## Homo sapiens A disintegrin and metalloproteinase with thrombospondin motifs 5 (ADAMTS5) [Q9UNA0]

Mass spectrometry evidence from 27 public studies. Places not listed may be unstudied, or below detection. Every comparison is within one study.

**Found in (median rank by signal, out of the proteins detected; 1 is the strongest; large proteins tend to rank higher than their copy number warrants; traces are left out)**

lens capsule [rank 73 of 680 (2 studies, 61 to 85)]
occipital artery [rank 980 of 4200 (1 study)]
temporal artery [rank 1000 of 4200 (1 study)]
amniotic fluid [rank 750 of 1700 (2 studies, 710 to 790)]
anterior lens capsule [rank 1900 of 5500 (1 study)]
ovary [rank 1400 of 2300 (1 study)]
BeWo b30 cells [rank 2200 of 4000 (1 study)]
A549 cells [rank 3800 of 7100 (2 studies, 3200 to 4500)]
dermal fibroblasts [rank 3500 of 5300 (2 studies, 3000 to 3900)]
kidney tubular epithelial cells [rank 6200 of 9200 (1 study)]

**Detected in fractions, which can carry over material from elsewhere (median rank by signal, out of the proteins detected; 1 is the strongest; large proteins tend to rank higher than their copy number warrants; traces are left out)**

T24 cells, extracellular matrix [rank 140 of 880 (1 study)]
amniotic fluid, extracellular vesicles [rank 360 of 4100 (2 studies)]
keratinocytes, culture medium [rank 240 of 1200 (1 study)]
myotubes, culture medium [rank 680 of 2500 (1 study)]

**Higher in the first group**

differentiated polarized monolayers of human ARPE-19 cells | LPS (24 h) vs untreated | 1.5× (n=3)
large extracellular vesicles isolated from blood plasma of healthy adults | 7 days storage vs immediate processing, citrate tube | quantified only in Citrate 7 d (n=3)
human iPSC-derived cells carrying doxycycline-inducible NGN2, cultured feeder-free | day 7 of neuronal induction vs undifferentiated iPSCs | quantified only in Day 7 neurons (n=3)
human iPSC-derived cells carrying doxycycline-inducible NGN2, cultured feeder-free | day 14 of neuronal induction vs undifferentiated iPSCs | quantified only in Day 14 neurons (n=3)
immortalized human KM155C25 skeletal muscle satellite cells | differentiation day 1 (24 h) vs proliferating myoblasts (day -1) | 1.4× (n=3)
immortalized human KM155C25 skeletal muscle satellite cells | differentiation day 2 (48 h) vs proliferating myoblasts (day -1) | 2× (n=3)
immortalized human KM155C25 skeletal muscle satellite cells | differentiation day 3 (72 h) vs proliferating myoblasts (day -1) | 2.6× (n=3)
immortalized human KM155C25 skeletal muscle satellite cells | differentiation day 4 (96 h) vs proliferating myoblasts (day -1) | 3× (n=3)
conditioned medium of human pancreatic stellate cells | crenolanib vs PDGFB | 4.1× (n=3)

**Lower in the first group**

extracellular vesicles isolated from human amniotic fluid | term vs second trimester gestation | 5.1× (n=6)
human HFFF-TERT fibroblasts | vaccinia virus 6 h vs 18 h mock | 1.8× (n=3)
human HFFF-TERT fibroblasts | vaccinia virus 8 h vs 18 h mock | 1.9× (n=3)
human HFFF-TERT fibroblasts | vaccinia virus 12 h vs 18 h mock | 1.9× (n=3)
in vitro differentiated human SGBS adipocytes | 10 µM TBBPS vs DMSO (4 days) | 1.5× (n=4)

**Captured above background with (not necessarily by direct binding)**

APEX2 proximity-labelling streptavidin pull-downs from human U2OS Flp-In T-REx cells expressing mitochondria-anchored FRB-FIS1 | APEX2-ULK1-K46I vs APEX2 alone, both tethered to mitochondria | 3.7× (n=3)

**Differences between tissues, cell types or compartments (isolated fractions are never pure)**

Homo sapiens | cultured fibroblasts vs cultured keratinocytes | 2× lower (n=5)